Cdh6 (Cadherin-6) in Rattus norvegicus

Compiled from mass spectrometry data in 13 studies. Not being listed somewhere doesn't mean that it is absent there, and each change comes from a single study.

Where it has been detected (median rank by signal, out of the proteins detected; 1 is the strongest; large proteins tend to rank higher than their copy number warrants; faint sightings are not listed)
lateral septum	rank 2000 of 3800 (1 study)
kidney	rank 3100 of 7300 (3 studies, 2700 to 3400)
cerebral cortex	rank 2600 of 3900 (1 study)
hippocampus	rank 4300 of 8500 (2 studies, 3200 to 5300)
frontal cortex	rank 3600 of 5800 (2 studies, 3300 to 3900)
glomerulus	rank 4300 of 6200 (1 study)

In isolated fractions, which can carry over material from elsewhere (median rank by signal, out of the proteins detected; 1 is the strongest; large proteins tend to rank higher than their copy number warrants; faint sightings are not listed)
kidney, mitochondria	rank 57 of 810 (1 study)
cortical neurons, cell surface	rank 180 of 830 (1 study)

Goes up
Fbxw7 siRNA knockdown vs non-targeting control siRNA, in rat primary oligodendrocyte precursor cells differentiated into oligodendrocytes in culture for 72 h after siRNA electroporation: 1.4× (n=5)